== Thioredoxin-like protein 1 (txl1), Schizosaccharomyces pombe [Q9USR1] ==

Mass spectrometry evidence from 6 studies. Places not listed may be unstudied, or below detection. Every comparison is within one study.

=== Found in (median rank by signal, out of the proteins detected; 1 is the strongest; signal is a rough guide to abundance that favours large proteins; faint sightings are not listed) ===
cultured cells  no. 760 of 1800 (4 studies, 470 to 1100)

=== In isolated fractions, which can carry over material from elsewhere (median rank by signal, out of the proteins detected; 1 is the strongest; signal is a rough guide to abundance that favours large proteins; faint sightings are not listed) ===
cultured cells, culture medium  no. 560 of 2800 (1 study)

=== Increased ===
fission yeast p41-nmt1:slp1 cells grown in EMM | thiamine (4 h, slp1 repression) vs 0 h | 1.5x (n=4)
fission yeast p41-nmt1:slp1 cells grown in EMM | thiamine (5 h, slp1 repression) vs 0 h | 1.8x (n=4)
fission yeast p41-nmt1:slp1 cells grown in EMM | thiamine (6 h, slp1 repression) vs 0 h | 1.7x (n=4)
Schizosaccharomyces pombe whole-cell lysates | phosphate-free medium for 8 h vs before starvation | 1.3x
Schizosaccharomyces pombe whole-cell lysates | phosphate-free medium for 12 h vs before starvation | 1.4x
Schizosaccharomyces pombe whole-cell lysates | phosphate-free medium for 24 h vs before starvation | 1.5x
culture medium of Schizosaccharomyces pombe cells grown in defined synthetic medium for 12 h | phosphate starvation for 12 h vs phosphate-replete medium | 5.2x (n=3)